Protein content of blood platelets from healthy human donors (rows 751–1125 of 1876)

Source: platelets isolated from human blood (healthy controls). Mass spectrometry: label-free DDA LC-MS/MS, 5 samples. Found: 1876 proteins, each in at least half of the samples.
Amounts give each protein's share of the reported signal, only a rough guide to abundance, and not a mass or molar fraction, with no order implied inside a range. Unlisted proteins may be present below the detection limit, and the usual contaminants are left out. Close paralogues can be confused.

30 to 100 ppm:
A2M (Alpha-2-macroglobulin); ACAT2 (Acetyl-CoA acetyltransferase, cytosolic); ACOT7 (Cytosolic acyl coenzyme A thioester hydrolase); ADCY6 (Adenylate cyclase type 6); AHSG (Alpha-2-HS-glycoprotein); AKR1A1 (Aldo-keto reductase family 1 member A1); AKR1B1 (Aldo-keto reductase family 1 member B1); ALDH9A1 (4-trimethylaminobutyraldehyde dehydrogenase); ANK1 (Ankyrin-1); AP3B1 (AP-3 complex subunit beta-1); AP3D1 (AP-3 complex subunit delta-1); APMAP (Adipocyte plasma membrane-associated protein); APOH (Beta-2-glycoprotein 1); ARF6 (ADP-ribosylation factor 6); ARL8A (ADP-ribosylation factor-like protein 8A).
ARL8B (ADP-ribosylation factor-like protein 8B); ATP1A1 (Sodium/potassium-transporting ATPase subunit alpha-1); ATP2C1 (Calcium-transporting ATPase type 2C member 1); ATP5ME (ATP synthase F(0) complex subunit e, mitochondrial); ATP5MF (ATP synthase F(0) complex subunit f, mitochondrial); ATP5MG (ATP synthase F(0) complex subunit g, mitochondrial); ATP6V1B2 (V-type proton ATPase subunit B, brain isoform); ATP6V1E1 (V-type proton ATPase subunit E 1); BCAP29 (B-cell receptor-associated protein 29); BZW1 (eIF5-mimic protein 2); CA13 (Carbonic anhydrase 13); CACYBP (Calcyclin-binding protein); CASP6 (Caspase-6); CD226 (CD226 antigen); CD2AP (CD2-associated protein).
CD55 (Complement decay-accelerating factor); CDC42BPB (Serine/threonine-protein kinase MRCK beta); CDV3 (Protein CDV3 homolog); CERS2 (Ceramide synthase 2); CFH (Complement factor H); CHCHD3 (MICOS complex subunit MIC19); CHMP2A (Charged multivesicular body protein 2a); CHMP6 (Charged multivesicular body protein 6); CISD2 (CDGSH iron-sulfur domain-containing protein 2); CLDN5 (Claudin-5); CLIC6 (Chloride intracellular channel protein 6); CLIP1 (CAP-Gly domain-containing linker protein 1); CLIP2 (CAP-Gly domain-containing linker protein 2); CLTB (Clathrin light chain B); CNST (Consortin).
COPE (Coatomer subunit epsilon); COPS2 (COP9 signalosome complex subunit 2); COPS4 (COP9 signalosome complex subunit 4); COPS5 (COP9 signalosome complex subunit 5); COPS6 (COP9 signalosome complex subunit 6); COPZ1 (Coatomer subunit zeta-1); COX6B1 (Cytochrome c oxidase subunit 6B1); CPNE3 (Copine-3); CRYL1 (Lambda-crystallin homolog); CSE1L (Exportin-2); CSTB (Cystatin-B); CTSC (Dipeptidyl peptidase 1); CYC1 (Cytochrome c1, heme protein, mitochondrial); DAD1 (Dolichyl-diphosphooligosaccharide--protein glycosyltransferase subunit DAD1); DBI (Acyl-CoA-binding protein).
DCTN3 (Dynactin subunit 3); DCXR (L-xylulose reductase); DDAH2 (Putative hydrolase DDAH2); DDX3X (ATP-dependent RNA helicase DDX3X); DENND3 (DENN domain-containing protein 3); DNAJA2 (DnaJ homolog subfamily A member 2); DNM2 (Dynamin-2); DOK1 (Docking protein 1); DTD1 (D-aminoacyl-tRNA deacylase 1); EEF1D (Elongation factor 1-delta); EGF (Pro-epidermal growth factor); EIF2S2 (Eukaryotic translation initiation factor 2 subunit 2); EIF2S3 (Eukaryotic translation initiation factor 2 subunit 3); EIF3B (Eukaryotic translation initiation factor 3 subunit B); ELOC (Elongin-C).
EML4 (Echinoderm microtubule-associated protein-like 4); ENSA (Alpha-endosulfine); EPRS1 (Bifunctional glutamate/proline--tRNA ligase); EPS15 (Epidermal growth factor receptor substrate 15); ERBIN (Erbin); F2 (Prothrombin); F2RL3 (Proteinase-activated receptor 4); FABP5 (Fatty acid-binding protein 5); FAH (Fumarylacetoacetase); FKBP1A (Peptidyl-prolyl cis-trans isomerase FKBP1A); FKBP3 (Peptidyl-prolyl cis-trans isomerase FKBP3); GBE1 (1,4-alpha-glucan-branching enzyme); GIT1 (ARF GTPase-activating protein GIT1); GK (Glycerol kinase); GNB2 (Guanine nucleotide-binding protein G(I)/G(S)/G(T) subunit beta-2).
GNB4 (Guanine nucleotide-binding protein subunit beta-4); GPS1 (COP9 signalosome complex subunit 1); GRHPR (Glyoxylate reductase/hydroxypyruvate reductase); GSTM3 (Glutathione S-transferase Mu 3); HACD4 (Very-long-chain (3R)-3-hydroxyacyl-CoA dehydratase 4); HCLS1 (Hematopoietic lineage cell-specific protein); HDHD2 (Haloacid dehalogenase-like hydrolase domain-containing protein 2); HEBP2 (Heme-binding protein 2); HINT1 (Adenosine 5'-monophosphoramidase HINT1); HINT2 (Adenosine 5'-monophosphoramidase HINT2); HLA-C (HLA class I histocompatibility antigen, C alpha chain); IDH3A (Isocitrate dehydrogenase [NAD] subunit alpha, mitochondrial); IGHA1 (Immunoglobulin heavy constant alpha 1); IGLC2 (Immunoglobulin lambda constant 2); IMPA1 (Inositol monophosphatase 1).
INPP4B (Inositol polyphosphate 4-phosphatase type II); INPP5A (Inositol polyphosphate-5-phosphatase A); IST1 (IST1 homolog); KIAA0513 (Uncharacterized protein KIAA0513); KLC1 (Kinesin light chain 1); LAMP1 (Lysosome-associated membrane glycoprotein 1); LAMP2 (Lysosome-associated membrane glycoprotein 2); LAMTOR3 (Ragulator complex protein LAMTOR3); LAT (Linker for activation of T-cells family member 1); LBP (Lipopolysaccharide-binding protein); LHFPL2 (LHFPL tetraspan subfamily member 2 protein); LMAN1 (Protein ERGIC-53); LPCAT3 (Lysophospholipid acyltransferase 5); LPP (Lipoma-preferred partner); LRRFIP1 (Leucine-rich repeat flightless-interacting protein 1).
LTA4H (Leukotriene A-4 hydrolase); LYPLA1 (Acyl-protein thioesterase 1); LZIC (Protein LZIC); MAGED2 (Melanoma-associated antigen D2); MAGT1 (Dolichyl-diphosphooligosaccharide--protein glycosyltransferase subunit MAGT1); MAVS (Mitochondrial antiviral-signaling protein); MCTS1 (Malignant T-cell-amplified sequence 1); ME1 (NADP-dependent malic enzyme); MOB3C (MOB kinase activator 3C); MTAP (S-methyl-5'-thioadenosine phosphorylase); MTCH2 (Mitochondrial carrier homolog 2); MTDH (Protein LYRIC); MTMR12 (Myotubularin-related protein 12); MTSS1 (Protein MTSS 1); MVP (Major vault protein).
NARS1 (Asparagine--tRNA ligase, cytoplasmic); NCKIPSD (NCK-interacting protein with SH3 domain); NEDD8 (Ubiquitin-like protein NEDD8); NIPSNAP3A (Protein NipSnap homolog 3A); NLRX1 (NLR family member X1); NME2 (Nucleoside diphosphate kinase B); PABPC1 (Polyadenylate-binding protein 1); PAFAH1B2 (Platelet-activating factor acetylhydrolase IB subunit alpha2); PDCD6 (Programmed cell death protein 6); PDGFB (Platelet-derived growth factor subunit B); PDHB (Pyruvate dehydrogenase E1 component subunit beta, mitochondrial); PEA15 (Astrocytic phosphoprotein PEA-15); PEPD (Xaa-Pro dipeptidase); PGRMC2 (Membrane-associated progesterone receptor component 2); PITPNC1 (Cytoplasmic phosphatidylinositol transfer protein 1).
PKHD1L1 (Fibrocystin-L); PLA2G4A (Cytosolic phospholipase A2); PLCB2 (1-phosphatidylinositol 4,5-bisphosphate phosphodiesterase beta-2); PLXDC2 (Plexin domain-containing protein 2); PMVK (Phosphomevalonate kinase); POTEF (POTE ankyrin domain family member F); PPA2 (Inorganic pyrophosphatase 2, mitochondrial); PPCS (Phosphopantothenate--cysteine ligase); PPIL1 (Peptidyl-prolyl cis-trans isomerase-like 1); PPP1CA (Serine/threonine-protein phosphatase PP1-alpha catalytic subunit); PPP1CB (Serine/threonine-protein phosphatase PP1-beta catalytic subunit); PPP1R14A (Protein phosphatase 1 regulatory subunit 14A); PPP1R9B (Neurabin-2); PRDX4 (Peroxiredoxin-4); PREP (Prolyl endopeptidase).
PRKAA1 (5'-AMP-activated protein kinase catalytic subunit alpha-1); PRKACA (cAMP-dependent protein kinase catalytic subunit alpha); PRKCA (Protein kinase C alpha type); PSMB3 (Proteasome subunit beta type-3); PSMB4 (Proteasome subunit beta type-4); PSMB6 (Proteasome subunit beta type-6); PSMB9 (Proteasome subunit beta type-9); PSMC2 (26S proteasome regulatory subunit 7); PSMC3 (26S proteasome regulatory subunit 6A); PSMC5 (26S proteasome regulatory subunit 8); PSMD1 (26S proteasome non-ATPase regulatory subunit 1); PSMD12 (26S proteasome non-ATPase regulatory subunit 12); RAB13 (Ras-related protein Rab-13); RAB5B (Ras-related protein Rab-5B); RAP1A (Ras-related protein Rap-1A).
REEP5 (Receptor expression-enhancing protein 5); RHOC (Rho-related GTP-binding protein RhoC); RHOF (Rho-related GTP-binding protein RhoF); RP2 (Protein XRP2); RRAS (Ras-related protein R-Ras); RTCB (RNA-splicing ligase RtcB homolog); RTN1 (Reticulon-1); RUFY1 (RUN and FYVE domain-containing protein 1); RUVBL1 (RuvB-like 1); S100A6 (Protein S100-A6); SEC11A (Signal peptidase complex catalytic subunit SEC11A); SEC22B (Vesicle-trafficking protein SEC22b); SEC23A (Protein transport protein Sec23A); SEPTIN9 (Septin-9); SERPINE2 (Glia-derived nexin).
SERPINH1 (Serpin H1); SFXN3 (Sideroflexin-3); SH3GL1 (Endophilin-A2); SHMT2 (Serine hydroxymethyltransferase, mitochondrial); SLC16A3 (Monocarboxylate transporter 4); SLC25A20 (Mitochondrial carnitine/acylcarnitine carrier protein); SLC44A1 (Choline transporter-like protein 1); SLC44A2 (Choline transporter-like protein 2); SLFN14 (Protein SLFN14); SLK (STE20-like serine/threonine-protein kinase); SNTB1 (Beta-1-syntrophin); SNX12 (Sorting nexin-12); SNX2 (Sorting nexin-2); SNX6 (Sorting nexin-6); SSBP1 (Single-stranded DNA-binding protein, mitochondrial).
SSR4 (Translocon-associated protein subunit delta); STK38 (Serine/threonine-protein kinase 38); STK39 (STE20/SPS1-related proline-alanine-rich protein kinase); STK4 (Serine/threonine-protein kinase 4); STT3A (Dolichyl-diphosphooligosaccharide--protein glycosyltransferase subunit STT3A); STXBP3 (Syntaxin-binding protein 3); SUCLA2 (Succinate--CoA ligase [ADP-forming] subunit beta, mitochondrial); SUGT1 (Protein SGT1 homolog); SUMO2 (Small ubiquitin-related modifier 2); SURF4 (Surfeit locus protein 4); SUSD1 (Sushi domain-containing protein 1); TAOK1 (Serine/threonine-protein kinase TAO1); TBC1D13 (TBC1 domain family member 13); TKFC (Triokinase/FMN cyclase); TM9SF3 (Transmembrane 9 superfamily member 3).
TMBIM1 (Protein lifeguard 3); TMED7 (Transmembrane emp24 domain-containing protein 7); TMED8 (Protein TMED8); TMED9 (Transmembrane emp24 domain-containing protein 9); TMEM109 (Voltage-gated monoatomic cation channel TMEM109); TMEM30A (Cell cycle control protein 50A); TMEM43 (Transmembrane protein 43); TMX3 (Protein disulfide-isomerase TMX3); TNIK (TRAF2 and NCK-interacting protein kinase); TOM1L2 (TOM1-like protein 2); TRAPPC3 (Trafficking protein particle complex subunit 3); TRIP10 (Cdc42-interacting protein 4); TSG101 (Tumor susceptibility gene 101 protein); TSPAN14 (Tetraspanin-14); TSPAN33 (Tetraspanin-33).
TXNRD1 (Thioredoxin reductase 1, cytoplasmic); UBA3 (NEDD8-activating enzyme E1 catalytic subunit); UBE2D3 (Ubiquitin-conjugating enzyme E2 D3); UBE2V1 (Ubiquitin-conjugating enzyme E2 variant 1); UBR4 (E3 ubiquitin-protein ligase UBR4); UFM1 (Ubiquitin-fold modifier 1); UQCRB (Cytochrome b-c1 complex subunit 7); UQCRH (Cytochrome b-c1 complex subunit 6, mitochondrial); USO1 (General vesicular transport factor p115); USP15 (Ubiquitin carboxyl-terminal hydrolase 15); USP47 (Ubiquitin carboxyl-terminal hydrolase 47); VAMP3 (Vesicle-associated membrane protein 3); VAMP7 (Vesicle-associated membrane protein 7); VAMP8 (Vesicle-associated membrane protein 8); VIM (Vimentin).
VPS13A (Intermembrane lipid transfer protein VPS13A); VPS26B (Vacuolar protein sorting-associated protein 26B); VPS29 (Vacuolar protein sorting-associated protein 29); VSIR (V-type immunoglobulin domain-containing suppressor of T-cell activation); VTA1 (Vacuolar protein sorting-associated protein VTA1 homolog); WASF2 (Actin-binding protein WASF2); WBP2 (WW domain-binding protein 2); WDFY1 (WD repeat and FYVE domain-containing protein 1); WIPF1 (WAS/WASL-interacting protein family member 1); XPO7 (Exportin-7); XRCC5 (X-ray repair cross-complementing protein 5); ZZEF1 (Zinc finger ZZ-type and EF-hand domain-containing protein 1).

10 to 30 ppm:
ABHD11 (sn-1-specific diacylglycerol lipase ABHD11); ACSL4 (Long-chain-fatty-acid--CoA ligase 4); ACSL5 (Long-chain-fatty-acid--CoA ligase 5); ACSS1 (Acetyl-coenzyme A synthetase 2-like, mitochondrial); ADSL (Adenylosuccinate lyase); AP2S1 (AP-2 complex subunit sigma); AP3M1 (AP-3 complex subunit mu-1); APOA2 (Apolipoprotein A-II); ARL1 (ADP-ribosylation factor-like protein 1); ATL1 (Atlastin-1); BOLA2 (BolA-like protein 2); BROX (BRO1 domain-containing protein BROX); C4B (Complement C4-B); CAST (Calpastatin); CD46 (Membrane cofactor protein); CUTA (Protein CutA); CYB5B (Cytochrome b5 type B); CYBC1 (Cytochrome b-245 chaperone 1); CYRIB (CYFIP-related Rac1 interactor B); CZIB (CXXC motif containing zinc binding protein); DAB2 (Disabled homolog 2); DTX3L (E3 ubiquitin-protein ligase DTX3L); EIF3L (Eukaryotic translation initiation factor 3 subunit L); EIF4B (Eukaryotic translation initiation factor 4B); EIF4E (Eukaryotic translation initiation factor 4E); EPHX2 (Bifunctional epoxide hydrolase 2); FAM162A (Protein FAM162A); FYN (Tyrosine-protein kinase Fyn).
GABARAPL2 (Gamma-aminobutyric acid receptor-associated protein-like 2); GART (Trifunctional purine biosynthetic protein adenosine-3); GET3 (ATPase GET3); GGCT (Gamma-glutamylcyclotransferase); HDAC6 (Protein deacetylase HDAC6); HM13 (Signal peptide peptidase); HPX (Hemopexin); HSPH1 (Heat shock protein 105 kDa); IGHM (Immunoglobulin heavy constant mu); IMPDH2 (Inosine-5'-monophosphate dehydrogenase 2); INPP5B (Type II inositol 1,4,5-trisphosphate 5-phosphatase); LAMTOR5 (Ragulator complex protein LAMTOR5); LRRC47 (Leucine-rich repeat-containing protein 47); LYPLA2 (Acyl-protein thioesterase 2); MAP2K3 (Dual specificity mitogen-activated protein kinase kinase 3); MICAL1 ([F-actin]-monooxygenase MICAL1); MOB4 (MOB-like protein phocein); MSRA (Mitochondrial peptide methionine sulfoxide reductase); NAXE (NAD(P)H-hydrate epimerase); NDUFAB1 (Acyl carrier protein, mitochondrial); NDUFS1 (NADH-ubiquinone oxidoreductase 75 kDa subunit, mitochondrial); NDUFV1 (NADH dehydrogenase [ubiquinone] flavoprotein 1, mitochondrial); NIT1 (Deaminated glutathione amidase); NRBP1 (Nuclear receptor-binding protein); NUCB2 (Nucleobindin-2); NUDT3 (Diphosphoinositol polyphosphate phosphohydrolase 1); NUDT5 (ADP-sugar pyrophosphatase); OXSR1 (Serine/threonine-protein kinase OSR1).
PDAP1 (28 kDa heat- and acid-stable phosphoprotein); PDK1 ([Pyruvate dehydrogenase (acetyl-transferring)] kinase isozyme 1, mitochondrial); PEAR1 (Platelet endothelial aggregation receptor 1); PFDN2 (Prefoldin subunit 2); PRKAG1 (5'-AMP-activated protein kinase subunit gamma-1); PRKAR2A (cAMP-dependent protein kinase type II-alpha regulatory subunit); PRKCQ (Protein kinase C theta type); PRPS2 (Ribose-phosphate pyrophosphokinase 2); PRPSAP2 (Phosphoribosyl pyrophosphate synthase-associated protein 2); PSMB10 (Proteasome subunit beta type-10); PSMC4 (26S proteasome regulatory subunit 6B); PSMD6 (26S proteasome non-ATPase regulatory subunit 6); PSMD9 (26S proteasome non-ATPase regulatory subunit 9); PURA (Transcriptional activator protein Pur-alpha); QARS1 (Glutamine--tRNA ligase); RAB30 (Ras-related protein Rab-30); RAB3C (Ras-related protein Rab-3C); RDX (Radixin); RHOG (Rho-related GTP-binding protein RhoG); RPLP2 (Large ribosomal subunit protein P2); SCFD1 (Sec1 family domain-containing protein 1); SEC31A (Protein transport protein Sec31A); SEC62 (Translocation protein SEC62); SH3GLB1 (Endophilin-B1); SKP1 (S-phase kinase-associated protein 1); SLC25A24 (Mitochondrial adenyl nucleotide antiporter SLC25A24); SMIM1 (Small integral membrane protein 1); SMS (Spermine synthase).
SMTN (Smoothelin); SNAP29 (Synaptosomal-associated protein 29); SPCS2 (Signal peptidase complex subunit 2); SSR1 (Translocon-associated protein subunit alpha); ST3GAL6 (Type 2 lactosamine alpha-2,3-sialyltransferase); STAT1 (Signal transducer and activator of transcription 1-alpha/beta); STAT5B (Signal transducer and activator of transcription 5B); STK26 (Serine/threonine-protein kinase 26); SULT1A1 (Sulfotransferase 1A1); TAP2 (Antigen peptide transporter 2); TAPBP (Tapasin); TOMM70 (Mitochondrial import receptor subunit TOM70); TPM2 (Tropomyosin beta chain); TRAM1 (Translocating chain-associated membrane protein 1); TSPAN9 (Tetraspanin-9); TTR (Transthyretin); TUBA1C (Tubulin alpha-1C chain); TXNDC12 (Thioredoxin domain-containing protein 12); VAV1 (Proto-oncogene vav); VBP1 (Prefoldin subunit 3); VPS13C (Intermembrane lipid transfer protein VPS13C); VPS4A (Vacuolar protein sorting-associated protein 4A); VPS4B (Vacuolar protein sorting-associated protein 4B); YES1 (Tyrosine-protein kinase Yes).